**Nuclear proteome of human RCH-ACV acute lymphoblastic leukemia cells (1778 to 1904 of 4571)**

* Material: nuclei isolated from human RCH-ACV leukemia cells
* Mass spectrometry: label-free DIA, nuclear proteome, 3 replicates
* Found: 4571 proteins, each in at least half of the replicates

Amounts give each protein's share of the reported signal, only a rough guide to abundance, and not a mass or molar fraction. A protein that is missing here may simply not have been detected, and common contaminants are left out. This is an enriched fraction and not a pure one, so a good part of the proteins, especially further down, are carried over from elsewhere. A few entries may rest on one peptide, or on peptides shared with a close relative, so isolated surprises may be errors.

| rank | gene | protein id | protein name | share (ppm) | detected in | usual location |
| --- | --- | --- | --- | --- | --- | --- |
| 1778 | NOP56 | O00567 | Nucleolar protein 56 | 65 | 3/3 | nucleus and nucleolus |
| 1779 | MZT2B | Q6NZ67 | Mitotic-spindle organizing protein 2B | 64 | 3/3 | cytoplasm and cytoskeleton |
| 1780 | NAT10 | Q9H0A0 | RNA cytidine acetyltransferase | 64 | 3/3 | nucleus and nucleolus |
| 1781 | VPS50 | Q96JG6 | Syndetin | 64 | 3/3 | recycling endosome and membrane |
| 1782 | CSE1L | P55060 | Exportin-2 | 64 | 3/3 | cytoplasm and nucleus |
| 1783 | GOT2 | P00505 | Aspartate aminotransferase, mitochondrial | 64 | 3/3 | mitochondrion and cell membrane |
| 1784 | KIF20B | Q96Q89 | Kinesin-like protein KIF20B | 64 | 3/3 | nucleus and cytoplasm |
| 1785 | TOPBP1 | Q92547 | DNA topoisomerase 2-binding protein 1 | 64 | 3/3 | nucleus and chromosome |
| 1786 | EXOSC1 | Q9Y3B2 | Exosome complex component CSL4 | 64 | 3/3 | nucleus and nucleolus |
| 1787 | POLR2I | P36954 | DNA-directed RNA polymerase II subunit RPB9 | 64 | 3/3 | nucleus and nucleolus |
| 1788 | DGAT1 | O75907 | Diacylglycerol O-acyltransferase 1 | 64 | 3/3 | endoplasmic reticulum |
| 1789 | FASTKD2 | Q9NYY8 | FAST kinase domain-containing protein 2, mitochondrial | 64 | 3/3 | mitochondrion |
| 1790 | FOXJ3 | Q9UPW0 | Forkhead box protein J3 | 64 | 3/3 | nucleus |
| 1791 | MRPS7 | Q9Y2R9 | Small ribosomal subunit protein uS7m | 64 | 3/3 | mitochondrion |
| 1792 | BCL11B | Q9C0K0 | B-cell lymphoma/leukemia 11B | 64 | 3/3 | nucleus |
| 1793 | IDE | P14735 | Insulin-degrading enzyme | 64 | 3/3 | cytoplasm and cytosol |
| 1794 | WDR74 | Q6RFH5 | WD repeat-containing protein 74 | 64 | 3/3 | nucleus and nucleolus |
| 1795 | AUH | Q13825 | Methylglutaconyl-CoA hydratase, mitochondrial | 64 | 3/3 | mitochondrion |
| 1796 | SEC23A | Q15436 | Protein transport protein Sec23A | 63 | 3/3 | cytoplasmic vesicle and copii-coated vesicle membrane |
| 1797 | RPS16 | P62249 | Small ribosomal subunit protein uS9 | 63 | 3/3 | cytoplasm and nucleus |
| 1798 | PATL1 | Q86TB9 | Protein PAT1 homolog 1 | 63 | 3/3 | cytoplasm and p-body |
| 1799 | NSMCE1 | Q8WV22 | Non-structural maintenance of chromosomes element 1 homolog | 63 | 3/3 | nucleus and chromosome |
| 1800 | SCAMP3 | O14828 | Secretory carrier-associated membrane protein 3 | 63 | 3/3 | membrane |
| 1801 | KDM6A | O15550 | Lysine-specific demethylase 6A | 63 | 3/3 | nucleus |
| 1802 | RPL23A | P62750 | Large ribosomal subunit protein uL23 | 63 | 3/3 | cytoplasm and nucleus |
| 1803 | BRD7 | Q9NPI1 | Bromodomain-containing protein 7 | 63 | 3/3 | nucleus and chromosome |
| 1804 | UBQLN1 | Q9UMX0 | Ubiquilin-1 | 63 | 3/3 | cytoplasm and nucleus |
| 1805 | C2CD5 | Q86YS7 | C2 domain-containing protein 5 | 63 | 3/3 | cytoplasmic vesicle membrane and cytoplasm |
| 1806 | SMTN | P53814 | Smoothelin | 63 | 3/3 | cytoplasm and cytoskeleton |
| 1807 | PIK3C3 | Q8NEB9 | Phosphatidylinositol 3-kinase catalytic subunit type 3 | 63 | 3/3 | midbody and late endosome |
| 1808 | GRK6 | P43250 | G protein-coupled receptor kinase 6 | 63 | 3/3 | membrane |
| 1809 | LAT2 | Q9GZY6 | Linker for activation of T-cells family member 2 | 63 | 3/3 | cell membrane |
| 1810 | AKR1B1 | P15121 | Aldo-keto reductase family 1 member B1 | 63 | 3/3 | cytoplasm |
| 1811 | NEDD1 | Q8NHV4 | Protein NEDD1 | 63 | 3/3 | cytoplasm and cytoskeleton |
| 1812 | GTF3C3 | Q9Y5Q9 | General transcription factor 3C polypeptide 3 | 63 | 3/3 | nucleus |
| 1813 | TMX2 | Q9Y320 | Thioredoxin-related transmembrane protein 2 | 63 | 3/3 | endoplasmic reticulum and mitochondrion |
| 1814 | KDM5C | P41229 | Lysine-specific demethylase 5C | 63 | 3/3 | nucleus |
| 1815 | ACTR1A | P61163 | Alpha-centractin | 63 | 3/3 | cytoplasm and cytoskeleton |
| 1816 | FAM210B | Q96KR6 | Protein FAM210B, mitochondrial | 63 | 3/3 | mitochondrion |
| 1817 | EIF1AX | P47813 | Eukaryotic translation initiation factor 1A, X-chromosomal | 63 | 3/3 | cytoplasm |
| 1818 | MYO9B | Q13459 | Unconventional myosin-IXb | 63 | 3/3 | cytoplasm and cell cortex |
| 1819 | PINX1 | Q96BK5 | PIN2/TERF1-interacting telomerase inhibitor 1 | 63 | 3/3 | nucleus and nucleolus |
| 1820 | CDK11B | P21127 | Cyclin-dependent kinase 11B | 62 | 3/3 | cytoplasm and nucleus |
| 1821 | PCBP3 | P57721 | Poly(rC)-binding protein 3 | 62 | 3/3 | cytoplasm |
| 1822 | PACSIN3 | Q9UKS6 | Protein kinase C and casein kinase substrate in neurons protein 3 | 62 | 3/3 | cytoplasm and cell membrane |
| 1823 | EMC3 | Q9P0I2 | ER membrane protein complex subunit 3 | 62 | 3/3 | endoplasmic reticulum |
| 1824 | PSMC3IP | Q9P2W1 | Homologous-pairing protein 2 homolog | 62 | 3/3 | nucleus |
| 1825 | PPP4C | P60510 | Serine/threonine-protein phosphatase 4 catalytic subunit | 62 | 3/3 | cytoplasm and nucleus |
| 1826 | HSD17B11 | Q8NBQ5 | Estradiol 17-beta-dehydrogenase 11 | 62 | 3/3 | endoplasmic reticulum and lipid droplet |
| 1827 | ARID5B | Q14865 | AT-rich interactive domain-containing protein 5B | 62 | 3/3 | nucleus |
| 1828 | RPAP3 | Q9H6T3 | RNA polymerase II-associated protein 3 | 62 | 3/3 |  |
| 1829 | MCRIP1 | C9JLW8 | Mapk-regulated corepressor-interacting protein 1 | 62 | 3/3 | nucleus and cytoplasm |
| 1830 | ESYT2 | A0FGR8 | Extended synaptotagmin-2 | 62 | 3/3 | cell membrane and endoplasmic reticulum |
| 1831 | PSMD3 | O43242 | 26S proteasome non-ATPase regulatory subunit 3 | 62 | 3/3 |  |
| 1832 | SEC16A | O15027 | Protein transport protein Sec16A | 62 | 3/3 | endoplasmic reticulum and Golgi |
| 1833 | ASPH | Q12797 | Aspartyl/asparaginyl beta-hydroxylase | 62 | 3/3 | endoplasmic reticulum and sarcoplasmic reticulum membrane |
| 1834 | TSSC4 | Q9Y5U2 | U5 small nuclear ribonucleoprotein TSSC4 | 62 | 3/3 | nucleus and cytoplasm |
| 1835 | NDUFAF4 | Q9P032 | NADH dehydrogenase [ubiquinone] 1 alpha subcomplex assembly factor 4 | 62 | 3/3 | mitochondrion and membrane |
| 1836 | EXOC3 | O60645 | Exocyst complex component 3 | 62 | 3/3 | cytoplasm and perinuclear region |
| 1837 | MRPL41 | Q8IXM3 | Large ribosomal subunit protein mL41 | 62 | 3/3 | mitochondrion |
| 1838 | ENY2 | Q9NPA8 | Transcription and mRNA export factor ENY2 | 62 | 3/3 | nucleus and nucleoplasm |
| 1839 | MTA3 | Q9BTC8 | Metastasis-associated protein MTA3 | 62 | 3/3 | nucleus and cytoplasm |
| 1840 | ZBTB10 | Q96DT7 | Zinc finger and BTB domain-containing protein 10 | 62 | 3/3 | nucleus |
| 1841 | ZNF428 | Q96B54 | Zinc finger protein 428 | 62 | 3/3 |  |
| 1842 | ZNF318 | Q5VUA4 | Zinc finger protein 318 | 62 | 3/3 | nucleus |
| 1843 | PDIA4 | P13667 | Protein disulfide-isomerase A4 | 62 | 3/3 | endoplasmic reticulum and melanosome |
| 1844 | RBX1 | P62877 | E3 ubiquitin-protein ligase RBX1 | 62 | 3/3 | cytoplasm and nucleus |
| 1845 | PATZ1 | Q9HBE1 | POZ-, AT hook-, and zinc finger-containing protein 1 | 62 | 3/3 | nucleus |
| 1846 | MAPK1 | P28482 | Mitogen-activated protein kinase 1 | 61 | 3/3 | cytoplasm and cytoskeleton |
| 1847 | ARMC10 | Q8N2F6 | Armadillo repeat-containing protein 10 | 61 | 3/3 | endoplasmic reticulum and mitochondrion |
| 1848 | ZMYM3 | Q14202 | Zinc finger MYM-type protein 3 | 61 | 3/3 | nucleus |
| 1849 | XRN1 | Q8IZH2 | 5'-3' exoribonuclease 1 | 61 | 3/3 | cytoplasm |
| 1850 | TNKS1BP1 | Q9C0C2 | 182 kDa tankyrase-1-binding protein | 61 | 3/3 | nucleus and cytoplasm |
| 1851 | TAF2 | Q6P1X5 | Transcription initiation factor TFIID subunit 2 | 61 | 3/3 | nucleus |
| 1852 | WASF1 | Q92558 | Actin-binding protein WASF1 | 61 | 3/3 | cytoplasm and cytoskeleton |
| 1853 | RSL1D1 | O76021 | Ribosomal L1 domain-containing protein 1 | 61 | 3/3 | nucleus and nucleolus |
| 1854 | GK | P32189 | Glycerol kinase | 61 | 3/3 | mitochondrion and nucleus |
| 1855 | RER1 | O15258 | Protein RER1 | 61 | 3/3 | Golgi |
| 1856 | ANXA5 | P08758 | Annexin A5 | 61 | 2/3 |  |
| 1857 | DAP3 | P51398 | Small ribosomal subunit protein mS29 | 61 | 3/3 | mitochondrion |
| 1858 | GMEB1 | Q9Y692 | Glucocorticoid modulatory element-binding protein 1 | 61 | 3/3 | nucleus and cytoplasm |
| 1859 | GTF3C4 | Q9UKN8 | General transcription factor 3C polypeptide 4 | 61 | 3/3 | nucleus |
| 1860 | GOLGB1 | Q14789 | Golgin subfamily B member 1 | 61 | 3/3 | Golgi |
| 1861 | ERP29 | P30040 | Endoplasmic reticulum resident protein 29 | 61 | 3/3 | endoplasmic reticulum and melanosome |
| 1862 | TUBGCP2 | Q9BSJ2 | Gamma-tubulin complex component 2 | 61 | 3/3 | cytoplasm and cytoskeleton |
| 1863 | BOP1 | Q14137 | Ribosome biogenesis protein BOP1 | 61 | 3/3 | nucleus and nucleolus |
| 1864 | VPS16 | Q9H269 | Vacuolar protein sorting-associated protein 16 homolog | 61 | 3/3 | late endosome membrane and lysosome |
| 1865 | FMNL1 | O95466 | Formin-like protein 1 | 61 | 3/3 | cytoplasm and cell membrane |
| 1866 | RACGAP1 | Q9H0H5 | Rac GTPase-activating protein 1 | 61 | 3/3 | nucleus and cytoplasm |
| 1867 | LYAR | Q9NX58 | Cell growth-regulating nucleolar protein | 60 | 3/3 | nucleus and nucleolus |
| 1868 | FAM98A | Q8NCA5 | Protein FAM98A | 60 | 3/3 |  |
| 1869 | PIP4K2A | P48426 | Phosphatidylinositol 5-phosphate 4-kinase type-2 alpha | 60 | 3/3 | cell membrane and nucleus |
| 1870 | ELMO2 | Q96JJ3 | Engulfment and cell motility protein 2 | 60 | 3/3 | cytoplasm and cytosol |
| 1871 | NOL11 | Q9H8H0 | Nucleolar protein 11 | 60 | 3/3 | nucleus and nucleolus |
| 1872 | COPS2 | P61201 | COP9 signalosome complex subunit 2 | 60 | 3/3 | cytoplasm and nucleus |
| 1873 | FAF2 | Q96CS3 | FAS-associated factor 2 | 60 | 3/3 | cytoplasm and lipid droplet |
| 1874 | GATAD1 | Q8WUU5 | GATA zinc finger domain-containing protein 1 | 60 | 3/3 | nucleus |
| 1875 | PREB | Q9HCU5 | Guanine nucleotide-exchange factor SEC12 | 60 | 3/3 | endoplasmic reticulum and nucleus |
| 1876 | B2M | P61769 | Beta-2-microglobulin | 60 | 3/3 | secreted and cell surface |
| 1877 | C1orf122 | Q6ZSJ8 | Uncharacterized protein C1orf122 | 60 | 3/3 |  |
| 1878 | RPS20 | P60866 | Small ribosomal subunit protein uS10 | 60 | 3/3 | cytoplasm |
| 1879 | RNF169 | Q8NCN4 | E3 ubiquitin-protein ligase RNF169 | 60 | 3/3 | chromosome and nucleus |
| 1880 | EMC8 | O43402 | ER membrane protein complex subunit 8 | 60 | 3/3 | endoplasmic reticulum |
| 1881 | TP53I11 | O14683 | Tumor protein p53-inducible protein 11 | 60 | 3/3 | membrane |
| 1882 | MRPS26 | Q9BYN8 | Small ribosomal subunit protein mS26 | 60 | 3/3 | mitochondrion |
| 1883 | ATF7IP | Q6VMQ6 | Activating transcription factor 7-interacting protein 1 | 60 | 3/3 | nucleus |
| 1884 | EMC4 | Q5J8M3 | ER membrane protein complex subunit 4 | 60 | 3/3 | endoplasmic reticulum |
| 1885 | PIK3CG | P48736 | Phosphatidylinositol 4,5-bisphosphate 3-kinase catalytic subunit gamma isoform | 59 | 3/3 | cytoplasm and cell membrane |
| 1886 | CDK7 | P50613 | Cyclin-dependent kinase 7 | 59 | 3/3 | nucleus and cytoplasm |
| 1887 | NAPA | P54920 | Alpha-soluble NSF attachment protein | 59 | 3/3 | cell membrane |
| 1888 | NDC80 | O14777 | Kinetochore protein NDC80 homolog | 59 | 3/3 | nucleus and chromosome |
| 1889 | NUP214 | P35658 | Nuclear pore complex protein Nup214 | 59 | 3/3 | nucleus and nuclear pore complex |
| 1890 | CLASP2 | O75122 | CLIP-associating protein 2 | 59 | 3/3 | cytoplasm and cytoskeleton |
| 1891 | SLC25A20 | O43772 | Mitochondrial carnitine/acylcarnitine carrier protein | 59 | 3/3 | mitochondrion |
| 1892 | SRCAP | Q6ZRS2 | Helicase SRCAP | 59 | 3/3 | nucleus |
| 1893 | MRPL2 | Q5T653 | Large ribosomal subunit protein uL2m | 59 | 3/3 | mitochondrion |
| 1894 | POLR2D | O15514 | DNA-directed RNA polymerase II subunit RPB4 | 59 | 3/3 | nucleus |
| 1895 | ZWINT | O95229 | Outer kinetochore KNL1 complex subunit ZWINT | 59 | 3/3 | nucleus and chromosome |
| 1896 | ITPR1 | Q14643 | Inositol 1,4,5-trisphosphate-gated calcium channel ITPR1 | 59 | 3/3 | endoplasmic reticulum and cytoplasmic vesicle |
| 1897 | CENPF | P49454 | Centromere protein F | 59 | 3/3 | cytoplasm and perinuclear region |
| 1898 | AIP | O00170 | AH receptor-interacting protein | 59 | 3/3 | cytoplasm |
| 1899 | EPC1 | Q9H2F5 | Enhancer of polycomb homolog 1 | 59 | 3/3 | nucleus and cytoplasm |
| 1900 | PPIG | Q13427 | Peptidyl-prolyl cis-trans isomerase G | 59 | 3/3 | nucleus |
| 1901 | ANAPC1 | Q9H1A4 | Anaphase-promoting complex subunit 1 | 59 | 3/3 |  |
| 1902 | EXOSC5 | Q9NQT4 | Exosome complex component RRP46 | 59 | 3/3 | nucleus and nucleolus |
| 1903 | POLE | Q07864 | DNA polymerase epsilon catalytic subunit A | 59 | 3/3 | nucleus |
| 1904 | TAF12 | Q16514 | Transcription initiation factor TFIID subunit 12 | 59 | 3/3 | nucleus |